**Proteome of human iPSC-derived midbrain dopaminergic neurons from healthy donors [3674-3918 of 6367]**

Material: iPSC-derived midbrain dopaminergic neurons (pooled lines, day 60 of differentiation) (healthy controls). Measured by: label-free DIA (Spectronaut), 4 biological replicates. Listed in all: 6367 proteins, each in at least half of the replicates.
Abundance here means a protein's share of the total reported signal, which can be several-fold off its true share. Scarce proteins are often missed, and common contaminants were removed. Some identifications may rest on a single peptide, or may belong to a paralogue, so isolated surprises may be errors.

  S100A8 Protein S100-A8; 27 ppm
  GTF2F2 General transcription factor IIF subunit 2; 27 ppm
  DEGS1 Sphingolipid delta(4)-desaturase DES1; 27 ppm
  EFNB1 Ephrin-B1; 27 ppm
  ADAM10 Disintegrin and metalloproteinase domain-containing protein 10; 27 ppm
  NOC2L Nucleolar complex protein 2 homolog; 27 ppm
  PPP4R3A Serine/threonine-protein phosphatase 4 regulatory subunit 3A; 27 ppm
  MYH7 Myosin-7; 27 ppm
  MRPS33 Small ribosomal subunit protein mS33; 27 ppm
  ZFYVE19 Abscission/NoCut checkpoint regulator; 27 ppm
  STXBP3 Syntaxin-binding protein 3; 27 ppm
  UBXN6 UBX domain-containing protein 6; 27 ppm
  PCYT1A Choline-phosphate cytidylyltransferase A; 27 ppm
  IQSEC1 IQ motif and SEC7 domain-containing protein 1; 27 ppm
  TTN Titin; 27 ppm
  SEPTIN10 Septin-10; 27 ppm
  STX4 Syntaxin-4; 27 ppm
  AKAP8L A-kinase anchor protein 8-like; 27 ppm
  ACY1 Aminoacylase-1; 27 ppm
  FADS3 Fatty acid desaturase 3; 27 ppm
  TIMP3 Metalloproteinase inhibitor 3; 27 ppm
  LMF2 Lipase maturation factor 2; 27 ppm
  CNOT2 CCR4-NOT transcription complex subunit 2; 27 ppm
  GPR33 Probable G-protein coupled receptor 33; 27 ppm
  STK26 Serine/threonine-protein kinase 26; 27 ppm
  PLEKHA5 Pleckstrin homology domain-containing family A member 5; 27 ppm
  TTC19 Tetratricopeptide repeat protein 19, mitochondrial; 27 ppm
  PDCL3 Phosducin-like protein 3; 27 ppm
  HSPA14 Heat shock 70 kDa protein 14; 27 ppm
  ACBD6 Acyl-CoA-binding domain-containing protein 6; 27 ppm
  ATG5 Autophagy protein 5; 27 ppm
  STK24 Serine/threonine-protein kinase 24; 27 ppm
  DPP10 Inactive dipeptidyl peptidase 10; 27 ppm
  NOP56 Nucleolar protein 56; 27 ppm
  ELOVL5 Very long chain fatty acid elongase 5; 27 ppm
  PALM2AKAP2 PALM2-AKAP2 fusion protein; 27 ppm
  RNF13 E3 ubiquitin-protein ligase RNF13; 27 ppm
  MON2 Protein MON2 homolog; 27 ppm
  AP1S2 AP-1 complex subunit sigma-2; 27 ppm
  NPM3 Nucleoplasmin-3; 27 ppm
  SSBP3 Single-stranded DNA-binding protein 3; 27 ppm
  SORBS1 Sorbin and SH3 domain-containing protein 1; 27 ppm
  DNAJC11 DnaJ homolog subfamily C member 11; 27 ppm
  C18orf32 UPF0729 protein C18orf32; 27 ppm
  MAOB Amine oxidase [flavin-containing] B; 27 ppm
  SCRN3 Secernin-3; 27 ppm
  CD248 Endosialin; 27 ppm
  MRPL48 Large ribosomal subunit protein mL48; 27 ppm
  DICER1 Endoribonuclease Dicer; 27 ppm
  MRPS30 Large ribosomal subunit protein mL65; 27 ppm
  NOP58 Nucleolar protein 58; 26 ppm
  AASS Alpha-aminoadipic semialdehyde synthase, mitochondrial; 26 ppm
  ARHGEF6 Rho guanine nucleotide exchange factor 6; 26 ppm
  PAXX Protein PAXX; 26 ppm
  BET1 BET1 homolog; 26 ppm
  GAN Gigaxonin; 26 ppm
  CAPN5 Calpain-5; 26 ppm
  ELP2 Elongator complex protein 2; 26 ppm
  TMED5 Transmembrane emp24 domain-containing protein 5; 26 ppm
  IRF2BP1 Interferon regulatory factor 2-binding protein 1; 26 ppm
  PDLIM3 PDZ and LIM domain protein 3; 26 ppm
  GCHFR GTP cyclohydrolase 1 feedback regulatory protein; 26 ppm
  NT5C3A Cytosolic 5'-nucleotidase 3A; 26 ppm
  EIF4E2 Eukaryotic translation initiation factor 4E type 2; 26 ppm
  COG6 Conserved oligomeric Golgi complex subunit 6; 26 ppm
  IK Protein Red; 26 ppm
  ARFGEF1 Brefeldin A-inhibited guanine nucleotide-exchange protein 1; 26 ppm
  ARMC8 Armadillo repeat-containing protein 8; 26 ppm
  PPP6R3 Serine/threonine-protein phosphatase 6 regulatory subunit 3; 26 ppm
  SELENOH Selenoprotein H; 26 ppm
  CHSY1 Chondroitin sulfate synthase 1; 26 ppm
  SNW1 SNW domain-containing protein 1; 26 ppm
  HDAC2 Histone deacetylase 2; 26 ppm
  HDGFL2 Hepatoma-derived growth factor-related protein 2; 26 ppm
  STIM1 Stromal interaction molecule 1; 26 ppm
  DARS2 Aspartate--tRNA ligase, mitochondrial; 26 ppm
  COG1 Conserved oligomeric Golgi complex subunit 1; 26 ppm
  EPDR1 Mammalian ependymin-related protein 1; 26 ppm
  MGMT Methylated-DNA--protein-cysteine methyltransferase; 26 ppm
  RHBDD2 Rhomboid domain-containing protein 2; 26 ppm
  BBLN Bublin coiled-coil protein; 26 ppm
  MCM3 DNA replication licensing factor MCM3; 26 ppm
  ADGRL1 Adhesion G protein-coupled receptor L1; 26 ppm
  RPS6KA3 Ribosomal protein S6 kinase alpha-3; 26 ppm
  BORCS7 BLOC-1-related complex subunit 7; 26 ppm
  SCFD2 Sec1 family domain-containing protein 2; 26 ppm
  ARL15 ADP-ribosylation factor-like protein 15; 26 ppm
  NOVA1 RNA-binding protein Nova-1; 26 ppm
  SPATA20 Spermatogenesis-associated protein 20; 26 ppm
  RETREG2 Reticulophagy regulator 2; 26 ppm
  PLA2G2A Phospholipase A2, membrane associated; 26 ppm
  TPRKB EKC/KEOPS complex subunit TPRKB; 26 ppm
  COG7 Conserved oligomeric Golgi complex subunit 7; 26 ppm
  CHCHD1 Small ribosomal subunit protein mS37; 26 ppm
  SORCS3 VPS10 domain-containing receptor SorCS3; 26 ppm
  INF2 Inverted formin-2; 26 ppm
  PDK1 [Pyruvate dehydrogenase (acetyl-transferring)] kinase isozyme 1, mitochondrial; 26 ppm
  NLGN4X Neuroligin-4, X-linked; 26 ppm
  TMEM132A Transmembrane protein 132A; 26 ppm
  ADSS1 Adenylosuccinate synthetase isozyme 1; 26 ppm
  CERT1 Ceramide transfer protein; 26 ppm
  PTPRO Receptor-type tyrosine-protein phosphatase O; 26 ppm
  RUFY2 RUN and FYVE domain-containing protein 2; 26 ppm
  NTPCR Cancer-related nucleoside-triphosphatase; 26 ppm
  BAIAP3 BAI1-associated protein 3; 26 ppm
  MICU2 Calcium uptake protein 2, mitochondrial; 26 ppm
  FMR1 Fragile X messenger ribonucleoprotein 1; 26 ppm
  PLXNC1 Plexin-C1; 26 ppm
  ASTN1 Astrotactin-1; 26 ppm
  TMEM179B Transmembrane protein 179B; 26 ppm
  GORASP1 Golgi reassembly-stacking protein 1; 26 ppm
  TMEM181 Transmembrane protein 181; 26 ppm
  CA2 Carbonic anhydrase 2; 26 ppm
  CLCN4 H(+)/Cl(-) exchange transporter 4; 25 ppm
  STARD3 StAR-related lipid transfer protein 3; 25 ppm
  RMND1 Required for meiotic nuclear division protein 1 homolog; 25 ppm
  MRPL43 Large ribosomal subunit protein mL43; 25 ppm
  SLC1A6 Excitatory amino acid transporter 4; 25 ppm
  AAR2 Protein AAR2 homolog; 25 ppm
  ERMP1 Endoplasmic reticulum metallopeptidase 1; 25 ppm
  RASA1 Ras GTPase-activating protein 1; 25 ppm
  DIPK1B Divergent protein kinase domain 1B; 25 ppm
  SLAIN2 SLAIN motif-containing protein 2; 25 ppm
  SLC44A1 Choline transporter-like protein 1; 25 ppm
  OPA3 Optic atrophy 3 protein; 25 ppm
  SULT4A1 Sulfotransferase 4A1; 25 ppm
  NOTCH2 Neurogenic locus notch homolog protein 2; 25 ppm
  CCDC43 Coiled-coil domain-containing protein 43; 25 ppm
  GTF2F1 General transcription factor IIF subunit 1; 25 ppm
  ICAM1 Intercellular adhesion molecule 1; 25 ppm
  MRI1 Methylthioribose-1-phosphate isomerase; 25 ppm
  MATN3 Matrilin-3; 25 ppm
  HMGA2 High mobility group protein HMGI-C; 25 ppm
  EIPR1 EARP and GARP complex-interacting protein 1; 25 ppm
  AGAP1 Arf-GAP with GTPase, ANK repeat and PH domain-containing protein 1; 25 ppm
  SYNGR2 Synaptogyrin-2; 25 ppm
  RP2 Protein XRP2; 25 ppm
  KIF21B Kinesin-like protein KIF21B; 25 ppm
  CDC23 Cell division cycle protein 23 homolog; 25 ppm
  PTEN Phosphatidylinositol 3,4,5-trisphosphate 3-phosphatase and dual-specificity protein phosphatase PTEN; 25 ppm
  LSG1 Large subunit GTPase 1 homolog; 25 ppm
  VPS35L VPS35 endosomal protein-sorting factor-like; 25 ppm
  EXOSC4 Exosome complex component RRP41; 25 ppm
  PKIB cAMP-dependent protein kinase inhibitor beta; 25 ppm
  MRPL17 Large ribosomal subunit protein bL17m; 25 ppm
  NDUFA3 NADH dehydrogenase [ubiquinone] 1 alpha subcomplex subunit 3; 25 ppm
  SORBS3 Vinexin; 25 ppm
  HABP4 Intracellular hyaluronan-binding protein 4; 25 ppm
  CD58 Lymphocyte function-associated antigen 3; 25 ppm
  PPFIA1 Liprin-alpha-1; 25 ppm
  TSPAN9 Tetraspanin-9; 25 ppm
  IGSF3 Immunoglobulin superfamily member 3; 25 ppm
  ELMO2 Engulfment and cell motility protein 2; 25 ppm
  FUT11 GDP-fucose protein O-fucosyltransferase 4; 25 ppm
  SLC8A1 Sodium/calcium exchanger 1; 25 ppm
  STAT2 Signal transducer and activator of transcription 2; 25 ppm
  HIP1R Huntingtin-interacting protein 1-related protein; 25 ppm
  HMGN2 Non-histone chromosomal protein HMG-17; 25 ppm
  ANKS1A Ankyrin repeat and SAM domain-containing protein 1A; 25 ppm
  XPO4 Exportin-4; 25 ppm
  LAS1L Ribosomal biogenesis protein LAS1L; 25 ppm
  SCN3A Sodium channel protein type 3 subunit alpha; 25 ppm
  DNAJC9 DnaJ homolog subfamily C member 9; 25 ppm
  MRPS18A Large ribosomal subunit protein mL66; 25 ppm
  USP15 Ubiquitin carboxyl-terminal hydrolase 15; 25 ppm
  QTRT1 Queuine tRNA-ribosyltransferase catalytic subunit 1; 25 ppm
  COMMD4 COMM domain-containing protein 4; 25 ppm
  PGAP4 GPI-N-acetylgalactosamine transferase PGAP4; 25 ppm
  HCCS Holocytochrome c-type synthase; 25 ppm
  NQO1 NAD(P)H dehydrogenase [quinone] 1; 25 ppm
  MRGBP MRG/MORF4L-binding protein; 25 ppm
  LYRM4 LYR motif-containing protein 4; 25 ppm
  WFDC2 WAP four-disulfide core domain protein 2; 25 ppm
  NELFA Negative elongation factor A; 25 ppm
  CHLSN Protein cholesin; 25 ppm
  ARFGEF2 Brefeldin A-inhibited guanine nucleotide-exchange protein 2; 25 ppm
  HAT1 Histone acetyltransferase type B catalytic subunit; 25 ppm
  ZNF512 Zinc finger protein 512; 25 ppm
  PSMG2 Proteasome assembly chaperone 2; 25 ppm
  CLSTN1 Calsyntenin-1; 25 ppm
  MYO9B Unconventional myosin-IXb; 25 ppm
  SDHC Succinate dehydrogenase cytochrome b560 subunit, mitochondrial; 25 ppm
  NUBPL Iron-sulfur cluster transfer protein NUBPL; 25 ppm
  BABAM2 BRISC and BRCA1-A complex member 2; 24 ppm
  ZC3H7B Zinc finger CCCH domain-containing protein 7B; 24 ppm
  TTC9 Tetratricopeptide repeat protein 9A; 24 ppm
  SLC25A25 Mitochondrial adenyl nucleotide antiporter SLC25A25; 24 ppm
  FERRY3 Ferry endosomal RAB5 effector complex subunit 3; 24 ppm
  GPC4 Glypican-4; 24 ppm
  MFN1 Mitofusin-1; 24 ppm
  DDX46 Probable ATP-dependent RNA helicase DDX46; 24 ppm
  TSPAN7 Tetraspanin-7; 24 ppm
  BRAF Serine/threonine-protein kinase B-raf; 24 ppm
  AGRN Agrin; 24 ppm
  SLC12A9 Solute carrier family 12 member 9; 24 ppm
  BIRC6 Dual E2 ubiquitin-conjugating enzyme/E3 ubiquitin-protein ligase BIRC6; 24 ppm
  POLR2D DNA-directed RNA polymerase II subunit RPB4; 24 ppm
  INPP5F Phosphatidylinositide phosphatase SAC2; 24 ppm
  CTH Cystathionine gamma-lyase; 24 ppm
  BUD31 Protein BUD31 homolog; 24 ppm
  NUP214 Nuclear pore complex protein Nup214; 24 ppm
  RDH10 Retinol dehydrogenase 10; 24 ppm
  RAB33B Ras-related protein Rab-33B; 24 ppm
  RFLNB Refilin-B; 24 ppm
  PPIE Peptidyl-prolyl cis-trans isomerase E; 24 ppm
  SLC4A4 Electrogenic sodium bicarbonate cotransporter 1; 24 ppm
  DNAJA3 DnaJ homolog subfamily A member 3, mitochondrial; 24 ppm
  FLYWCH2 FLYWCH family member 2; 24 ppm
  FOXN1 Forkhead box protein N1; 24 ppm
  PJA2 E3 ubiquitin-protein ligase Praja-2; 24 ppm
  MED13L Mediator of RNA polymerase II transcription subunit 13-like; 24 ppm
  ZNF35 Zinc finger protein 35; 24 ppm
  ACAP2 Arf-GAP with coiled-coil, ANK repeat and PH domain-containing protein 2; 24 ppm
  NEMF Ribosome quality control complex subunit NEMF; 24 ppm
  ABCF1 ATP-binding cassette sub-family F member 1; 24 ppm
  RNF7 RING-box protein 2; 24 ppm
  FAHD2A Oxaloacetate tautomerase FAHD2A, mitochondrial; 24 ppm
  PP2D1 Protein phosphatase 2C-like domain-containing protein 1; 24 ppm
  ANO6 Anoctamin-6; 24 ppm
  TTC5 Tetratricopeptide repeat protein 5; 24 ppm
  TMEM50A Transmembrane protein 50A; 24 ppm
  PUM1 Pumilio homolog 1; 24 ppm
  EPN3 Epsin-3; 24 ppm
  CCZ1B/CCZ1 Vacuolar fusion protein CCZ1 homolog B; 24 ppm
  FHL3 Four and a half LIM domains protein 3; 24 ppm
  NGLY1 Peptide-N(4)-(N-acetyl-beta-glucosaminyl)asparagine amidase; 24 ppm
  ARHGEF12 Rho guanine nucleotide exchange factor 12; 24 ppm
  TRIM25 E3 ubiquitin/ISG15 ligase TRIM25; 24 ppm
  MRPL10 Large ribosomal subunit protein uL10m; 24 ppm
  CPSF2 Cleavage and polyadenylation specificity factor subunit 2; 24 ppm
  C19orf25 UPF0449 protein C19orf25; 24 ppm
  PDK4 [Pyruvate dehydrogenase (acetyl-transferring)] kinase isozyme 4, mitochondrial; 24 ppm
  TBRG4 FAST kinase domain-containing protein 4; 24 ppm
  DESI1 Desumoylating isopeptidase 1; 24 ppm
  ZMIZ1 Zinc finger MIZ domain-containing protein 1; 24 ppm
  CDK6 Cyclin-dependent kinase 6; 24 ppm
  FYN Tyrosine-protein kinase Fyn; 24 ppm
  PUDP Pseudouridine-5'-phosphatase; 24 ppm
  GLMN Glomulin; 24 ppm
  CLCC1 Chloride channel CLIC-like protein 1; 24 ppm
  EPHB1 Ephrin type-B receptor 1; 24 ppm
  CD2BP2 CD2 antigen cytoplasmic tail-binding protein 2; 24 ppm
  ALG12 Dol-P-Man:Man(7)GlcNAc(2)-PP-Dol alpha-1,6-mannosyltransferase; 24 ppm
  LEMD3 Inner nuclear membrane protein Man1; 24 ppm
  ABCA3 Phospholipid-transporting ATPase ABCA3; 24 ppm